== Transcription factor ETV6 (Etv6) in Mus musculus ==

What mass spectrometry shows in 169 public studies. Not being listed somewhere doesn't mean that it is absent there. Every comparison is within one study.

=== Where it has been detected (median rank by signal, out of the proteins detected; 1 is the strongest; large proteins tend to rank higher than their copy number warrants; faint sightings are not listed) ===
GT1-7 cells; #890 of 4200 (1 study)
Hoxb8 progenitor cells; #1000 of 4800 (1 study)
AML cells; #1200 of 5600 (1 study)
hematopoietic progenitor cells; #1400 of 6600 (1 study)
Th17 cells; #1300 of 4600 (2 studies, 750 to 1800)
blood progenitor cells; #1800 of 8300 (1 study)
Hoxb8-derived neutrophils; #1500 of 3900 (1 study)
bone marrow inflammatory monocytes; #2000 of 6700 (1 study)
J774A.1 cells; #2000 of 5900 (1 study)
hematopoietic stem cells; #1000 of 1500 (3 studies, 810 to 1800)
immortalized bone marrow-derived macrophages; #2000 of 5700 (2 studies, 1400 to 2700)
pancreas; #2400 of 7900 (1 study)
lineage-negative bone marrow cells; #1800 of 4000 (1 study)
femur; #2300 of 6200 (1 study)
BMA3.1A7 cells; #2200 of 5500 (1 study)
pluripotent stem cells; #2500 of 7000 (1 study)
γδT17 cells; #2300 of 6100 (1 study)
hepatoma cells; #2900 of 8600 (1 study)
preMegE bone marrow progenitors; #2100 of 4200 (1 study)
pancreatic epithelial cells; #2400 of 5400 (1 study)
microglia; #2600 of 6300 (5 studies, 1300 to 3400)
lymph node T cells; #2800 of 7000 (1 study)
bone marrow; #2900 of 7600 (2 studies, 2300 to 3500)
cultured microglia; #2800 of 7000 (1 study)
pelvis; #2600 of 6100 (1 study)
RAW264.7 cells; #2700 of 6200 (1 study)
forearm bone; #2700 of 6400 (1 study)
colon epithelium (Mus musculus with Citrobacter rodentium); #2700 of 6300 (1 study)
E0771 cells; #2700 of 6000 (1 study)
intestine; #3200 of 7800 (2 studies, 2800 to 3600)
Th2 cells; #3100 of 7200 (2 studies, 2800 to 3500)
bone marrow monocytes; #2400 of 4100 (1 study)
splenic red pulp macrophages; #3000 of 6400 (1 study)
preCFU-E bone marrow progenitors; #2600 of 4400 (1 study)
muscle stem cells; #3300 of 6900 (1 study)
intestinal epithelial cells; #3500 of 7300 (1 study)
Paneth cells; #2800 of 4600 (1 study)
MH22a cells; #3300 of 6300 (1 study)
colon; #3600 of 7500 (5 studies, 2600 to 3700)
ovary; #3400 of 6900 (2 studies, 3400 to 3500)
podocytes; #3600 of 7400 (1 study)
CD8+ T cells; #3400 of 6800 (9 studies, middle half 2800 to 3800)
primary myoblasts; #3200 of 6000 (1 study)
immortalized macrophages; #3000 of 4900 (1 study)
thymus; #3800 of 7900 (2 studies, 2900 to 4700)
Ba/F3 cells; #3100 of 5300 (2 studies, 3000 to 3300)
stomach; #3900 of 8000 (2 studies, 3600 to 4100)
Hepa 1-6 cells; #3400 of 6100 (2 studies, 3000 to 3800)
Paneth cells (Mus musculus with Salmonella enterica); #2900 of 4600 (1 study)
somites; #3800 of 7500 (1 study)
iKras PDAC cells; #3100 of 5100 (1 study)
activated splenocytes; #3100 of 5000 (1 study)
paw skin; #3700 of 6900 (2 studies)
liver sinusoidal endothelial cells; #3600 of 6500 (1 study)
kidney glomerulus; #4200 of 8800 (1 study)
N9 microglia; #3500 of 6300 (1 study)
IMG microglial cells; #4000 of 7700 (2 studies, 3400 to 4500)
Neuro-2a cells; #3900 of 7200 (2 studies, 3600 to 4100)
colon (Mus musculus with Citrobacter rodentium); #3200 of 4700 (1 study)
primary neurons; #4400 of 9200 (1 study)
anterior presomitic mesoderm; #4000 of 7500 (1 study)
spinal cord macrophages; #4300 of 8400 (1 study)
CD4+ T cells; #4000 of 7100 (6 studies, 2500 to 4400)
spleen; #4300 of 8100 (7 studies, 3800 to 5000)
spermatogonia; #4100 of 7300 (1 study)
small intestine; #3500 of 5200 (1 study)
activated B cells; #4300 of 7800 (2 studies, 4200 to 4400)
preosteoclasts; #3700 of 5600 (1 study)
MIN6 cells; #4500 of 8300 (1 study)
posterior presomitic mesoderm; #4200 of 7400 (1 study)
LM3 cells; #3800 of 5800 (1 study)
glomeruli; #4900 of 9700 (1 study)
NSC-34 cells; #4000 of 6300 (1 study)
T cells; #3900 of 6100 (3 studies, 2800 to 4000)
lung; #4600 of 8400 (3 studies, 2700 to 6600)
hepatocytes; #3900 of 5900 (2 studies, 2700 to 5100)
C2C12 cells; #4300 of 7200 (1 study)
mast cells; #4100 of 6600 (1 study)
MutuDC cells; #4100 of 6400 (1 study)
embryonic stem cells; #4000 of 6100 (5 studies, 500 to 4900)
fibroblasts; #4100 of 6400 (2 studies, 3300 to 4800)
cytotoxic T cells; #4300 of 6800 (2 studies, 4000 to 4500)
glomerulus; #4200 of 6300 (1 study)
embryonic fibroblasts; #4300 of 6900 (12 studies, middle half 4100 to 4700)
bone marrow-derived macrophages; #4100 of 6200 (5 studies, 2600 to 4300)
NIH-3T3 cells; #4400 of 6800 (1 study)
BV-2 cells; #4800 of 8100 (1 study)
liver; #4800 of 7900 (10 studies, middle half 3500 to 5100)
kidney; #4900 of 7900 (5 studies, 3200 to 5500)
cortical astrocytes; #4500 of 6500 (1 study)
B cells; #4800 of 7500 (1 study)
testis; #5300 of 8900 (2 studies, 4900 to 5700)
gonadal white adipocytes; #4900 of 7600 (1 study)
colon epithelial cells; #5000 of 7700 (1 study)
peritoneal macrophages; #4700 of 6800 (1 study)
pancreatic cancer cells; #4900 of 7100 (1 study)
ML-1 cells; #4900 of 7000 (1 study)

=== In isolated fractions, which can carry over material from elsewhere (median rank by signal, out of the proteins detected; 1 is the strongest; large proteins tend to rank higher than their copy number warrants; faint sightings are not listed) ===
bone marrow, cytoplasm; #900 of 7300 (1 study)

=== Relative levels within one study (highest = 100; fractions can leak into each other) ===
microglia 100, cultured microglia 90, BV-2 cells 22
fractions of neural stem cells: nucleus 100, whole 40, cytosol 20

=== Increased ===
activated vs naive [primary B cells from mouse lymph nodes]: 3.1x (n=3)
LPS and IL-4 (24 h) vs naive [CD19+ B cells sorted from lymph nodes of adult C57BL/6 mice]: 5.2x (n=3)
anti-CD40 (40 h) vs naive [B cells purified from lymph nodes of adult C57BL/6 mice]: 5.5x (n=3)
anti-CD40 + IL-4 (40 h) vs naive [B cells purified from lymph nodes of adult C57BL/6 mice]: 17x (n=3)
anti-IgM (40 h) vs naive [B cells purified from lymph nodes of adult C57BL/6 mice]: 9.6x (n=3)
anti-IgM + anti-CD40 (40 h) vs naive [B cells purified from lymph nodes of adult C57BL/6 mice]: 16x (n=3); this study has 2 more such comparisons
CD3/CD28 activation for 48 h vs non-stimulated, empty vector [primary CD4+ T cells from mice transduced with an empty vector]: 1.6x (n=4)
CD3/CD28 stimulation for 48 h vs not stimulated, Foxk1 knockout [CD8+ T cells from wild-type mice]: 2.2x (n=4)
wild-type C. rodentium-attached cells (6 dpi) vs uninfected [EpCAM+ colonic epithelial cells sorted from distal colon of C57BL/6 mice]: 1.3x (n=3)
48 h vs 0 h [mouse embryonic stem cell-derived gastruloids]: 2.1x (n=3)
96 h vs 0 h [mouse embryonic stem cell-derived gastruloids]: 1.8x (n=3)
120 h vs 0 h [mouse embryonic stem cell-derived gastruloids]: 2x (n=3)
wild-type Citrobacter rodentium infection vs uninfected [intestinal epithelial cells isolated from the colon of mice]: 1.5x (n=2)
sepsis-associated acute kidney injury vs sepsis without kidney injury, both 24 h after LPS [kidney of adult male C57BL/6 mice]: 2.2x (n=6)
C26 tumour-bearing cachexia vs PBS control, both vehicle-treated [liver of adult male CD2F1 mice]: 1.8x (n=4)
CpG vs mock [MutuDC dendritic cell line from mouse]: 3.6x (n=3)
IFN-γ and LPS (24 h) vs untreated [mouse RAW264.7 macrophage cell line]: 2.1x (n=3, technical repeats)
Pkp2 conditional knockout vs control [right ventricle of mice]: 1.6x (n=5)
IL-1β and IL-23 (psoriatic) vs IL-7 alone (homeostatic) [in vitro-expanded IL-17-producing γδ T cells from mouse lymph nodes]: 1.6x (n=12)

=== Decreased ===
Compound 27 Elovl1 inhibitor (7 days) vs vehicle [membrane fraction of bone marrow cells from INR leukemic mice co-cultured with bone marrow endothelial cells]: 6.4x (n=3)
cycloheximide vs none, during 4.5 h anti-CD3 restimulation, wild type [in vitro activated cytotoxic T lymphocytes from mouse, maintained in IL-2]: 1.5x (n=4)
2iL to serum/LIF for 7 days vs 2iL [mouse E14Tg2a embryonic stem cells]: 3.2x (n=3)
treated vs untreated [ileum of mice]: quantified only in ileum untreated (n=8)
differentiated enterocyte-like state (Wnt inhibition with IWP-2) vs crypt-like state (Wnt stimulation with CHIR99021) [mini-gut organoids grown from mouse Lgr5+ intestinal stem cells in Matrigel]: 2.1x (n=3)
differentiated (Wnt inhibition, IWP-2) vs crypt-like (Wnt stimulation, CHIR99021) [mini-gut organoids grown in Matrigel from mouse Lgr5+ intestinal stem cells]: 2.1x (n=3)
Slc6a6 (TauT) knockout vs wild type [Lin-negative leukemia stem cells sorted from spleens of leukemic mice]: 1.9x (n=5)
24 h 2D culture of primary hepatocytes vs whole liver [primary hepatocytes isolated from liver of adult male C57BL/6NTac mice and 2D-cultured vs liver of adult male C57BL/6NTac mice]: quantified only in Liver (n=8)
dietary restriction vs ad libitum feeding [small intestinal crypts of young mice]: 1.6x (n=4)
zygotene vs leptotene spermatocytes [sorted male germ cells from mouse testis]: 12x (n=3)

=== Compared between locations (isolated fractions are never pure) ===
cTECs vs mTECs [Mus musculus]: 1.4x lower (n=3)
kidney vs brain [Mus musculus]: 2.5x higher (n=2)
kidney vs liver, ZT4 [Mus musculus nuclear extract]: 2.3x higher (n=3)
kidney vs liver, ZT7 [Mus musculus nuclear extract]: 1.6x higher (n=3)
Lgr5-high cells vs Lgr5-low cells [Mus musculus]: 1.9x higher (n=12)
lung vs liver, ZT7 [Mus musculus nuclear extract]: 2.1x lower (n=3)
nucleus vs whole cell input [mouse neural stem cells]: 2.5x higher (n=4)
nucleus vs cytosol [mouse neural stem cells]: 4.8x higher (n=4)

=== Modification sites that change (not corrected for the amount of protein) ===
S169 phosphorylation (P97360): insulin (100 nM, 10 min) vs no insulin, in control cells [mouse 3T3-L1 adipocytes differentiated in culture]: 8.8x higher (n=6)
S169 phosphorylation (P97360): insulin (100 nM, 10 min) vs no insulin, in antimycin A-treated cells [mouse 3T3-L1 adipocytes differentiated in culture]: 7.5x higher (n=4)
S169 phosphorylation (P97360): TNF vs untreated, both unstimulated [mouse 3T3-L1 adipocytes differentiated in culture]: 3.3x higher (n=4)
S185 phosphorylation (P97360): EPO vs untreated, wild-type JAK2 [mouse Ba/F3 pro-B cells expressing JAK2]: 1.9x higher (n=4)
S185 phosphorylation (P97360): ruxolitinib and EPO vs EPO alone, wild-type JAK2 [mouse Ba/F3 pro-B cells expressing JAK2]: 2.1x higher (n=4)
S185 and/or S194 phosphorylation (P97360): chronic insulin vs untreated, both insulin-stimulated [mouse 3T3-L1 adipocytes differentiated in culture]: 2.1x higher (n=4)
S185 and/or S194 phosphorylation (P97360): dexamethasone vs untreated, both insulin-stimulated [mouse 3T3-L1 adipocytes differentiated in culture]: 1.9x higher (n=4)
S185 and/or S194 phosphorylation (P97360): TNF vs untreated, both insulin-stimulated [mouse 3T3-L1 adipocytes differentiated in culture]: 2x higher (n=4)
S185 and/or S194 phosphorylation (P97360): dexamethasone vs untreated, both unstimulated [mouse 3T3-L1 adipocytes differentiated in culture]: 1.9x higher (n=4)
S185 and/or S194 phosphorylation (P97360): TNF vs untreated, both unstimulated [mouse 3T3-L1 adipocytes differentiated in culture]: 2x higher (n=4)
S194 phosphorylation (P97360): 32 °C vs 37 °C, both in 350 mOsm/l medium [quiescent primary lung fibroblasts from mice, grown to confluence in culture]: 1.6x higher (n=2)
S205 phosphorylation (P97360): chronic insulin vs untreated, both insulin-stimulated [mouse 3T3-L1 adipocytes differentiated in culture]: 1.8x higher (n=4)
S205 phosphorylation (P97360): dexamethasone vs untreated, both insulin-stimulated [mouse 3T3-L1 adipocytes differentiated in culture]: 1.8x higher (n=4)
S205 phosphorylation (P97360): TNF vs untreated, both insulin-stimulated [mouse 3T3-L1 adipocytes differentiated in culture]: 2.1x higher (n=4)
S205 phosphorylation (P97360): dexamethasone vs untreated, both unstimulated [mouse 3T3-L1 adipocytes differentiated in culture]: 1.8x higher (n=4)
S205 phosphorylation (P97360): TNF vs untreated, both unstimulated [mouse 3T3-L1 adipocytes differentiated in culture]: 2.2x higher (n=4)
S205 phosphorylation (P97360): JAK2 V617F vs wild-type JAK2, both untreated [mouse Ba/F3 pro-B cells expressing JAK2]: 1.6x lower (n=4)
S205 phosphorylation (P97360): EPO vs untreated, wild-type JAK2 [mouse Ba/F3 pro-B cells expressing JAK2]: 1.9x higher (n=4)
S205 phosphorylation (P97360): 32 °C vs 37 °C, both in 350 mOsm/l medium [quiescent primary lung fibroblasts from mice, grown to confluence in culture]: 1.4x higher (n=2)
S205 phosphorylation (P97360): day 3 vs day 1 after plating, Erk1 R84H [mouse NIH3T3 cell clones stably expressing human Erk1]: 2x lower (n=3)
S215 phosphorylation (P97360): chronic insulin vs untreated, both insulin-stimulated [mouse 3T3-L1 adipocytes differentiated in culture]: 1.8x higher (n=4)
S215 phosphorylation (P97360): dexamethasone vs untreated, both insulin-stimulated [mouse 3T3-L1 adipocytes differentiated in culture]: 1.8x higher (n=4)
S215 phosphorylation (P97360): TNF vs untreated, both insulin-stimulated [mouse 3T3-L1 adipocytes differentiated in culture]: 2.2x higher (n=4)
S215 phosphorylation (P97360): dexamethasone vs untreated, both unstimulated [mouse 3T3-L1 adipocytes differentiated in culture]: 1.9x higher (n=4)
S215 phosphorylation (P97360): TNF vs untreated, both unstimulated [mouse 3T3-L1 adipocytes differentiated in culture]: 2.1x higher (n=4)
S215 phosphorylation (P97360): Ybx1 shRNA knockdown vs non-targeting shRNA [mouse Ba/F3 pro-B cells expressing JAK2 V617F]: quantified only in shNT control (n=4)
S215 phosphorylation (P97360): pilocarpine-induced status epilepticus vs mock treatment, both 24 h after, diazepam given to both [hippocampus of adult male C57BL/6N mice]: 1.3x higher (n=4)
S22 phosphorylation (P97360): TNF vs untreated, both insulin-stimulated [mouse 3T3-L1 adipocytes differentiated in culture]: 1.6x higher (n=4)
S22 phosphorylation (P97360): TNF vs untreated, both unstimulated [mouse 3T3-L1 adipocytes differentiated in culture]: 1.8x higher (n=4)
S22 phosphorylation (P97360): hepatocyte Lkb1 knockout vs wild type, fasted [liver of adult male fasted mice with inducible hepatocyte-specific Lkb1 deletion or Cre-negative Lkb1 flox littermate controls]: 4.8x lower (n=4)
S240 phosphorylation (P97360): 30 min of epiblast-like cell induction vs untreated [mouse embryonic stem cells (E14TG2a) differentiated towards epiblast-like cells]: quantified only in 30 min (n=4)
S240 phosphorylation (P97360): 32 °C vs 37 °C, both in 350 mOsm/l medium [quiescent primary lung fibroblasts from mice, grown to confluence in culture]: 1.5x higher (n=2)
S26 phosphorylation (P97360): JAK2 V617F vs wild-type JAK2, both untreated [mouse Ba/F3 pro-B cells expressing JAK2]: quantified only in WT untreated (n=4)
S265 phosphorylation (P97360): etoposide (0.5 µM, 4 h) vs untreated [mouse embryonic stem cells grown in SILAC medium]: 1.7x lower (n=2)
S280 phosphorylation (P97360): Ybx1 shRNA knockdown vs non-targeting shRNA [mouse Ba/F3 pro-B cells expressing JAK2 V617F]: 2.3x lower (n=4)
S319 phosphorylation (P97360): TNF vs untreated, both unstimulated [mouse 3T3-L1 adipocytes differentiated in culture]: 3.2x higher (n=4)
T165 phosphorylation (P97360): insulin (100 nM, 10 min) vs no insulin, in control cells [mouse 3T3-L1 adipocytes differentiated in culture]: 6.3x higher (n=6)
T165 phosphorylation (P97360): insulin (100 nM, 10 min) vs no insulin, in dexamethasone-treated cells [mouse 3T3-L1 adipocytes differentiated in culture]: 12x higher (n=4)
T165 phosphorylation (P97360): insulin (100 nM, 10 min) vs no insulin, in TNF-treated cells [mouse 3T3-L1 adipocytes differentiated in culture]: 2.3x higher (n=4)
T165 phosphorylation (P97360): insulin (100 nM, 10 min) vs no insulin, in MPQ-treated cells [mouse 3T3-L1 adipocytes differentiated in culture]: 15x higher (n=4); this study has 4 more such comparisons
T165 phosphorylation (P97360): MEK inhibitor vs DMSO [mouse Ba/F3 pro-B cells expressing JAK2 V617F]: 4.1x lower (n=4)
T18 phosphorylation (P97360): TNF vs untreated, both unstimulated [mouse 3T3-L1 adipocytes differentiated in culture]: 2.3x higher (n=4)
T18 phosphorylation (P97360): HBSS starvation (1 h) vs fed DMEM, in ULK1-re-expressing cells [ULK1/ULK2 double knockout mouse embryonic fibroblasts]: 1.5x higher (n=5)
T18 and/or S22 phosphorylation (P97360): 32 °C vs 37 °C, both in 350 mOsm/l medium [quiescent primary lung fibroblasts from mice, grown to confluence in culture]: 1.4x higher (n=2)
T31 phosphorylation (P97360): chronic insulin vs untreated, both insulin-stimulated [mouse 3T3-L1 adipocytes differentiated in culture]: 2.2x higher (n=4)
T31 phosphorylation (P97360): dexamethasone vs untreated, both insulin-stimulated [mouse 3T3-L1 adipocytes differentiated in culture]: 2x higher (n=4)
T31 phosphorylation (P97360): TNF vs untreated, both insulin-stimulated [mouse 3T3-L1 adipocytes differentiated in culture]: 2.1x higher (n=4)
T31 phosphorylation (P97360): dexamethasone vs untreated, both unstimulated [mouse 3T3-L1 adipocytes differentiated in culture]: 1.7x higher (n=4)
T31 phosphorylation (P97360): TNF vs untreated, both unstimulated [mouse 3T3-L1 adipocytes differentiated in culture]: 1.9x higher (n=4)
T31 phosphorylation (P97360): Ybx1 shRNA knockdown vs non-targeting shRNA [mouse Ba/F3 pro-B cells expressing JAK2 V617F]: 2.3x lower (n=4)
T31 phosphorylation (P97360): human ULK1 re-expression vs vector control, both starved in HBSS [ULK1/ULK2 double knockout mouse embryonic fibroblasts]: 1.7x lower (n=5)
Y17 phosphorylation (P97360): insulin (100 nM, 10 min) vs no insulin, in MPQ-treated cells [mouse 3T3-L1 adipocytes differentiated in culture]: quantified only in MPQ insulin (n=4)